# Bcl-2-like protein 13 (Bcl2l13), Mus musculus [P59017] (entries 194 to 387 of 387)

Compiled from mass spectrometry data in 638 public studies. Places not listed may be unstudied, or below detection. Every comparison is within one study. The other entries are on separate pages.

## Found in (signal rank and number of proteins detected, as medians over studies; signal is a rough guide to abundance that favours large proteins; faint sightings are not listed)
osteoclasts  #2100 of 3400 (1 study)
late 2-cell embryo  #2500 of 5200 (2 studies, 2500 to 2600)
nucleus pulposus  #2300 of 4300 (1 study)
cancer-associated fibroblasts  #2600 of 5500 (1 study)
CLU177 cells  #2300 of 4100 (1 study)
sciatic nerve  #2800 of 6400 (5 studies, 1900 to 3000)
large intestine  #3000 of 7300 (1 study)
Hoxb8-derived macrophages  #2600 of 5100 (2 studies, 2400 to 2700)
hippocampal graft (Homo sapiens with Mus musculus)  #3100 of 7600 (1 study)
prefrontal cortex  #2700 of 5600 (4 studies, 2500 to 2800)
hippocampal CA pyramidal cell layer  #2200 of 3800 (1 study)
immortalized macrophages  #2500 of 4900 (1 study)
forepaw  #2100 of 3500 (1 study)
Ba/F3 cells  #2400 of 4300 (2 studies, 1700 to 3100)
C2C12 cells  #2800 of 6100 (2 studies, 2400 to 3300)
pelvis  #2900 of 6100 (1 study)
NIH-3T3 cells  #2700 of 5300 (6 studies, 1800 to 3200)
primary neurons  #3500 of 9200 (1 study)
BV-2 cells  #3100 of 7100 (2 studies, 2800 to 3400)
cultured microglia  #3200 of 7000 (1 study)
LLC cells  #2800 of 5500 (1 study)
forebrain  #3300 of 7600 (1 study)
CD8+ T cells  #3100 of 6800 (8 studies, middle half 2600 to 3400)
lung  #2900 of 5700 (18 studies, middle half 2400 to 3400)
glomeruli  #3800 of 9700 (1 study)
MEF cells  #2800 of 5100 (1 study)
embryonic stem cells  #2800 of 5200 (18 studies, middle half 2400 to 3300)
IMG microglial cells  #3500 of 7700 (2 studies, 3400 to 3500)
NSC-34 cells  #3100 of 6300 (1 study)
γδT17 cells  #3100 of 6100 (1 study)
calvaria  #2700 of 4600 (1 study)
colon  #3100 of 6100 (6 studies, 1200 to 4600)
blood basophils  #2400 of 3700 (1 study)
gastruloids  #2900 of 5000 (1 study)
small cell lung cancer cells  #3100 of 5700 (1 study)
dentate gyrus  #2800 of 4700 (1 study)
bone marrow-derived macrophages  #3200 of 6200 (5 studies, 2100 to 4000)
activated CD4+ T cells  #2800 of 4600 (2 studies, 2500 to 3100)
lymph node T cells  #3500 of 7000 (1 study)
kidney medullary cells  #2700 of 4200 (1 study)
liver sinusoidal endothelial cells  #3400 of 6500 (1 study)
RAW264.7 cells  #3300 of 6200 (1 study)
neocortex  #3000 of 5100 (1 study)
pancreatic cancer organoids  #3000 of 5100 (1 study)
intestinal organoids  #3100 of 5300 (2 studies, 2600 to 3600)
small intestine  #3500 of 6900 (1 study)
colon (Mus musculus with Citrobacter rodentium)  #2900 of 4700 (1 study)
cortical astrocytes  #3500 of 6500 (1 study)
N9 microglia  #3400 of 6300 (1 study)
Th2 cells  #3700 of 7200 (2 studies, 3000 to 4300)
late 1-cell embryo  #3100 of 5200 (2 studies, 3100 to 3200)
Hoxb8 progenitor cells  #3000 of 4800 (1 study)
midbrain  #3100 of 5100 (1 study)
MII oocytes  #3200 of 5200 (2 studies, 2900 to 3500)
E0771 cells  #3500 of 6000 (1 study)
activated splenocytes  #3200 of 5000 (1 study)
proximal colon  #3600 of 5900 (1 study)
ML-1 cells  #3900 of 7000 (1 study)
CGR8 cells  #3600 of 6000 (1 study)
kidney glomerulus  #4400 of 8800 (1 study)
bone marrow inflammatory monocytes  #3800 of 6700 (1 study)
cytotoxic T cells  #3900 of 6600 (5 studies, 2100 to 4400)
calvarial osteoblasts  #3300 of 4800 (1 study)
small intestine epithelium  #3400 of 4900 (1 study)
distal colon  #3800 of 6000 (1 study)
testis  #4400 of 7800 (4 studies, 3700 to 4800)
spermatocytes  #4200 of 7000 (1 study)
preosteoclasts  #3800 of 5600 (1 study)
ileum  #4100 of 6100 (1 study)
lung fibroblasts  #4400 of 7100 (1 study)
mammary xenograft tumor (Homo sapiens with Mus musculus)  #4900 of 8100 (1 study)
spermatogonia  #4700 of 7300 (1 study)
thoracic aorta  #5400 of 7900 (1 study)

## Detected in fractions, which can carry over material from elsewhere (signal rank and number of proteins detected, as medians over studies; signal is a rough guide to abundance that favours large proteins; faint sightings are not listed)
brown adipocytes, mitochondria  #380 of 3200 (1 study)
heart, membranes  #430 of 3800 (2 studies, 320 to 540)
skeletal muscle, integral membranes  #290 of 1100 (1 study)
heart, integral membranes  #300 of 1100 (1 study)
gonadal white adipocytes, culture medium  #750 of 6900 (1 study)
brown adipose tissue, mitochondria  #340 of 1300 (4 studies, 230 to 950)
small intestinal epithelial cells, membranes  #870 of 6400 (1 study)
mesothelial cells, membranes  #870 of 6000 (1 study)
prefrontal cortex, synaptic membranes  #650 of 3100 (1 study)
urinary bladder, integral membranes  #500 of 1800 (1 study)
brain, mitochondria  #590 of 2500 (2 studies, 360 to 820)
bone marrow, membranes  #1200 of 8500 (1 study)
striatum, synaptic membranes  #710 of 2700 (2 studies, 690 to 730)
hippocampus, synaptic membranes  #760 of 2900 (1 study)
cortical cultures, culture medium  #710 of 2500 (1 study)
frontal cortex, synaptosomes  #790 of 3000 (1 study)
GT1-7 cells, mitochondria  #870 of 3400 (1 study)
cerebellum, synaptic membranes  #820 of 3000 (1 study)
cortical cultures, culture medium (Mus musculus with Human alphaherpesvirus 1)  #770 of 2600 (1 study)
GT1-7 cells, light organelle pellet  #930 of 3500 (1 study)
embryonic fibroblasts, membranes  #1000 of 3700 (1 study)
cortical neuron soma, soma  #1300 of 5800 (1 study)
brain, membranes  #1200 of 4600 (1 study)
cerebral cortex, synaptosomes  #1400 of 6400 (2 studies, 1200 to 1700)
retina, membranes  #1200 of 4200 (1 study)
cortical neuron neurites, neurites  #1300 of 4500 (1 study)
brain microvessels, microvascular fragments  #1900 of 9100 (1 study)
striatum, synaptosomes  #1700 of 7800 (1 study)
hippocampus, synaptosomes  #1400 of 5000 (3 studies, 1300 to 1600)
liver, cytoplasm  #1600 of 6600 (1 study)
heart left ventricle, soluble fraction  #1600 of 5500 (1 study)

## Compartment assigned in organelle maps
mitochondrion  cortical neurons, primary neurons, liver, E14TG2a cells, RAW264.7 cells

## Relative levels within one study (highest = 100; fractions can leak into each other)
morula 100, blastocyst 83, 8-cell embryo 78, 4-cell embryo 69, down to late 1-cell embryo 40
gonadal adipose tissue 100, heart 89, skeletal muscle 87, subcutaneous white adipose tissue 77, down to small intestine 13

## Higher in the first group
methyl beta-cyclodextrin (24 h) vs vehicle [membrane fraction of bone marrow cells from INR leukemic mice cultured ex vivo]: 1.5-fold (n=3)
CYLD-deficient vs wild-type, day 3 of reprogramming [mouse embryonic fibroblasts and early iPSC colonies during reprogramming with Yamanaka factors]: 1.8-fold (n=3)
CYLD-deficient vs wild-type, day 4 of reprogramming [mouse embryonic fibroblasts and early iPSC colonies during reprogramming with Yamanaka factors]: 1.7-fold (n=3)
day 4 neutrophils vs day 0 progenitors, control cells [neutrophils differentiated from mouse Hoxb8 cells for 4 days vs mouse Hoxb8 cell-derived progenitors, before differentiation]: 2.1-fold (n=3)
LPS (6 h) vs untreated [immortalized mouse macrophages (wild type)]: 1.5-fold (n=3)
Foxn1 overexpression vs GFP control, both in hypoxia [cultured mouse keratinocytes co-cultured with dermal fibroblasts]: 1.6-fold
lanifibranor (30 mg/kg, 21 days) vs vehicle [liver of female Lal-/- (lysosomal acid lipase-deficient) mice]: 2-fold (n=4)
4F mini-oocytes (day 21) vs in vivo fully grown oocytes [oocyte-like cells (mini-oocytes) induced in culture from mouse embryonic stem cells vs fully grown oocytes collected from ovaries of mice]: 2.4-fold (n=3)
8F mini-oocytes (day 21) vs in vivo fully grown oocytes [oocyte-like cells (mini-oocytes) induced in culture from mouse embryonic stem cells vs fully grown oocytes collected from ovaries of mice]: 2.3-fold (n=3)
high-fat diet vs control diet [subcutaneous white adipose tissue of adult male C57BL/6 mice]: 2.1-fold (n=6)
high-fat diet in low responders vs control diet [subcutaneous white adipose tissue of adult male C57BL/6 mice]: 2.2-fold (n=5)
cold (5 °C) vs thermoneutral (30 °C), 3 weeks [subcutaneous white adipose tissue of male C57BL/6J mice]: 2.1-fold (n=5)
Mov10l1 conditional knockout vs littermate control [testes of adult mice]: 1.7-fold (n=5)

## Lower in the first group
Lactobacillus reuteri lysate vs untreated, day 8 of differentiation [3T3-L1 adipocytes differentiated in culture]: 2.1-fold (n=4)
trametinib plus nintedanib (3 days) vs untreated [secreted proteins in concentrated culture supernatant of mouse 9091 pancreatic cancer cells]: 1.6-fold (n=3)
LPS + IL-4 stimulation vs naive [primary B cells from mouse lymph nodes, activated in culture]: 1.7-fold (n=3)
LPS and IL-4 (24 h) vs naive [CD19+ B cells sorted from lymph nodes of adult C57BL/6 mice]: 1.5-fold (n=3)
TLR9 ligand added vs none, in wild-type B cells stimulated with anti-IgM and anti-CD40 [splenic CD23+ B cells from mice, purified and stimulated in vitro]: 1.3-fold (n=4)
TLR9 ligand added vs none, in Rock1 knockout B cells stimulated with anti-IgM and anti-CD40 [splenic CD23+ B cells from mice, purified and stimulated in vitro]: 1.4-fold (n=4)
anti-IgM (40 h) vs naive [B cells purified from lymph nodes of adult C57BL/6 mice]: 1.5-fold (n=3)
anti-IgM + anti-CD40 (40 h) vs naive [B cells purified from lymph nodes of adult C57BL/6 mice]: 1.6-fold (n=3)
anti-IgM + anti-CD40 + IL-4 (40 h) vs naive [B cells purified from lymph nodes of adult C57BL/6 mice]: 1.6-fold (n=3)
anti-IgM + IL-4 (40 h) vs naive [B cells purified from lymph nodes of adult C57BL/6 mice]: 1.6-fold (n=3)
sorafenib vs DMSO [C2C12 mouse myotubes]: 1.6-fold (n=3)
wild-type C. rodentium-attached cells (6 dpi) vs uninfected [EpCAM+ colonic epithelial cells sorted from distal colon of C57BL/6 mice]: 1.6-fold (n=3)
CRM12 C. rodentium-attached cells (6 dpi) vs uninfected [EpCAM+ colonic epithelial cells sorted from distal colon of C57BL/6 mice]: 1.4-fold (n=3)
Usp30 knockout vs wild type, IL-2 maintained [in vitro activated cytotoxic T lymphocytes from mouse, maintained in IL-2]: 2.1-fold (n=4)
Usp30 knockout vs wild type, both restimulated with anti-CD3 for 4.5 h [in vitro activated cytotoxic T lymphocytes from mouse, maintained in IL-2]: 2.2-fold (n=4)
Usp30 knockout vs wild type, both restimulated with anti-CD3 for 4.5 h plus cycloheximide [in vitro activated cytotoxic T lymphocytes from mouse, maintained in IL-2]: 2.2-fold (n=4)
8 weeks high-fat diet vs 8 weeks regular chow [epididymal visceral white adipose tissue of mice]: 2-fold (n=5)
4 weeks high-fat diet then 4 weeks chow vs 8 weeks regular chow [epididymal visceral white adipose tissue of mice]: 2.7-fold (n=5)
cyclopiazonic acid (36 h) vs untreated [cranial motor neurons induced from mouse embryonic stem cells]: 1.5-fold (n=2)
medium from Atg7 knockout adipocytes vs medium from wild type adipocytes, both on high-fat diet [medium conditioned for 24 h by gonadal white adipose tissue adipocytes from high-fat-diet-fed mice]: 1.7-fold (n=4)
Ssbp1 knockout vs control [ultrapure mitochondria isolated from hearts of 17-week-old mice]: 1.3-fold (n=5)
Rbm20-R636Q homozygous (DCM) vs wild type, both given PBS [hearts of mice]: 1.4-fold (n=4)
Rbm20 P635L knock-in vs wild type [NP-40 soluble fraction of left ventricles of 14-17 week old mice]: 1.4-fold (n=6)
Rbm20 R636Q knock-in vs wild type [NP-40 soluble fraction of left ventricles of 14-17 week old mice]: 1.5-fold (n=6)
Lrrc58 siRNA B vs scramble siRNA [primary hepatocytes isolated from mouse liver, cultured]: 1.4-fold (n=5)
unilateral ureteral obstruction vs sham operation [kidney of adult mice]: 2.9-fold (n=5)
postnatal day 30 vs postnatal day 1, wild type [whole lenses of postnatal day 30 C57BL/6J mice vs whole lenses of postnatal day 1 C57BL/6J mice]: 1.5-fold (n=3)
CCl4 vs olive oil control [liver of male C57BL/6 mice]: 1.3-fold (n=3)
24 h activation with anti-CD3/CD28 vs resting, young mice [naive CD4+ T cells purified from spleens of mice]: 1.6-fold (n=3)
Pkp2 conditional knockout vs control [right ventricle of mice]: 1.5-fold (n=5)
round spermatids vs late diplotene spermatocytes [sorted male germ cells from mouse testis]: 1.6-fold (n=3)
homozygous R349P desmin knock-in vs wild type, type I fibers [laser-microdissected type I fibers of soleus and tibialis anterior muscle from mice]: quantified only in WT type I (n=3)
early diplotene vs late pachytene spermatocytes [sorted male germ cells from mouse testis]: 2.7-fold (n=3)
4 weeks vs 1 week of age [spleen of C57BL/6J mice]: 1.5-fold (n=10)
R6/2 vs non-carrier, both with astrocyte-targeted ZFP [striatum of mice]: quantified only in Astrocyte ZFP wild-type striatum (n=3)

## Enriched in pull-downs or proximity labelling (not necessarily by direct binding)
Advillin-Cre TurboID vs Cre-negative control, both given biotin water [streptavidin pull-downs from L3-L5 dorsal root ganglia of adult mice fed biotin water]: quantified only in TurboID neurons (n=8)
anti-IgLON5 antibody-induced IgLON5 cluster proximity labeling vs control IgG labeling [primary hippocampal neurons from wild-type neonatal mice cultured to DIV12, biotinylated by antibody-guided proximity labeling]: 2.4-fold (n=4)

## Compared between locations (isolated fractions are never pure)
isolated brain endothelial cells vs full brain tissue [Mus musculus]: 1.9-fold lower (n=4)
cerebellum vs frontal cortex [Mus musculus]: 1.6-fold lower (n=8)
BFP-positive vs reporter-negative cells [FACS-sorted cells from mouse embryonic stem cell-derived gastruloids]: 1.6-fold lower (n=3)
lobule layer 8 vs lobule layer 1 [hepatocytes sorted by CD73 and E-cadherin from mouse liver]: 1.8-fold lower (n=5)
liver vs brain [Mus musculus]: 1.5-fold higher (n=2)
sorted mast cells vs total peritoneal exudate cells [Mus musculus]: 6.6-fold higher (n=6)
preCFU-E vs preMegE, both wild type [Mus musculus]: 1.5-fold higher (n=3)
outer nuclear layer vs photoreceptor segments, in control mice [Mus musculus]: 2-fold lower (n=6)
right atrium vs right ventricle [heart tissue of mice]: 1.7-fold lower (n=3)

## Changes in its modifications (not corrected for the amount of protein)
S285 phosphorylation (P59017): antimycin A vs untreated, both insulin-stimulated [mouse 3T3-L1 adipocytes differentiated in culture]: 1.8-fold higher (n=4)
S285 phosphorylation (P59017): JAK2 V617F vs wild-type JAK2, both untreated [mouse Ba/F3 pro-B cells expressing JAK2]: quantified only in WT untreated (n=4)
S285 phosphorylation (P59017): EPO vs untreated, wild-type JAK2 [mouse Ba/F3 pro-B cells expressing JAK2]: quantified only in WT untreated (n=4)
S288 phosphorylation (P59017): JAK2 V617F vs wild-type JAK2, both untreated [mouse Ba/F3 pro-B cells expressing JAK2]: 2.2-fold lower (n=4)
S288 phosphorylation (P59017): ruxolitinib and EPO vs EPO alone, wild-type JAK2 [mouse Ba/F3 pro-B cells expressing JAK2]: 2.1-fold lower (n=4)
S288 phosphorylation (P59017): Ybx1 shRNA knockdown vs non-targeting shRNA [mouse Ba/F3 pro-B cells expressing JAK2 V617F]: 2.3-fold lower (n=4)
S289 phosphorylation (P59017): JAK2 V617F vs wild-type JAK2, both untreated [mouse Ba/F3 pro-B cells expressing JAK2]: quantified only in WT untreated (n=4)
S289 phosphorylation (P59017): EPO vs untreated, wild-type JAK2 [mouse Ba/F3 pro-B cells expressing JAK2]: quantified only in WT untreated (n=4)
S300 phosphorylation (P59017): Ybx1 shRNA knockdown vs non-targeting shRNA [mouse Ba/F3 pro-B cells expressing JAK2 V617F]: quantified only in shNT control (n=4)
S302 phosphorylation (P59017): human ULK1 re-expression vs vector control, both starved in HBSS [ULK1/ULK2 double knockout mouse embryonic fibroblasts]: 4.8-fold higher (n=5)
S343 phosphorylation (P59017): human ULK1 re-expression vs vector control, both starved in HBSS [ULK1/ULK2 double knockout mouse embryonic fibroblasts]: 2.6-fold higher (n=5)
S343 phosphorylation (P59017): 450 mOsm/l medium vs 350 mOsm/l control, both at 37 °C [quiescent primary lung fibroblasts from mice, grown to confluence in culture]: 1.5-fold higher (n=2)
S343 phosphorylation (P59017): Fgfr2 lacking exon 18 overexpression vs GFP [mouse NMuMG mammary epithelial cells stably expressing the indicated construct]: 1.8-fold lower (n=4)
S347 phosphorylation (P59017): 1 h of epiblast-like cell induction vs untreated [mouse embryonic stem cells (E14TG2a) differentiated towards epiblast-like cells]: 3.6-fold higher (n=4)
S347 phosphorylation (P59017): 72 h of epiblast-like cell induction vs untreated [mouse embryonic stem cells (E14TG2a) differentiated towards epiblast-like cells]: 5.7-fold higher (n=4)
S35 phosphorylation (P59017): dexamethasone vs untreated, both insulin-stimulated [mouse 3T3-L1 adipocytes differentiated in culture]: 1.8-fold higher (n=4)
S35 phosphorylation (P59017): TNF vs untreated, both insulin-stimulated [mouse 3T3-L1 adipocytes differentiated in culture]: 1.6-fold lower (n=4)
S35 phosphorylation (P59017): dexamethasone vs untreated, both unstimulated [mouse 3T3-L1 adipocytes differentiated in culture]: 1.7-fold higher (n=4)
S377 phosphorylation (P59017): dexamethasone vs untreated, both insulin-stimulated [mouse 3T3-L1 adipocytes differentiated in culture]: 1.6-fold higher (n=4)
S387 phosphorylation (P59017): dexamethasone vs untreated, both insulin-stimulated [mouse 3T3-L1 adipocytes differentiated in culture]: 2.3-fold higher (n=4)
S387 phosphorylation (P59017): dexamethasone vs untreated, both unstimulated [mouse 3T3-L1 adipocytes differentiated in culture]: 1.9-fold higher (n=4)
S387 phosphorylation (P59017): JAK2 V617F vs wild-type JAK2, both untreated [mouse Ba/F3 pro-B cells expressing JAK2]: 3-fold lower (n=4)
S387 phosphorylation (P59017): Ybx1 shRNA knockdown vs non-targeting shRNA [mouse Ba/F3 pro-B cells expressing JAK2 V617F]: 7.1-fold higher (n=4)
S387 phosphorylation (UID15069): 1 Gy X-rays vs unirradiated, 5 min after irradiation [mouse IB10 embryonic stem cells]: 1.8-fold lower (n=6)
S387 phosphorylation (P59017): 450 mOsm/l medium vs 350 mOsm/l control, both at 37 °C [quiescent primary lung fibroblasts from mice, grown to confluence in culture]: 2.3-fold higher (n=2)
S387 phosphorylation (P59017): 32 °C vs 37 °C, both in 350 mOsm/l medium [quiescent primary lung fibroblasts from mice, grown to confluence in culture]: 1.5-fold lower (n=2)
T389 phosphorylation (P59017): 450 mOsm/l medium vs 350 mOsm/l control, both at 37 °C [quiescent primary lung fibroblasts from mice, grown to confluence in culture]: 2.2-fold higher (n=2)
T389 phosphorylation (P59017): 32 °C vs 37 °C, both in 350 mOsm/l medium [quiescent primary lung fibroblasts from mice, grown to confluence in culture]: 1.5-fold lower (n=2)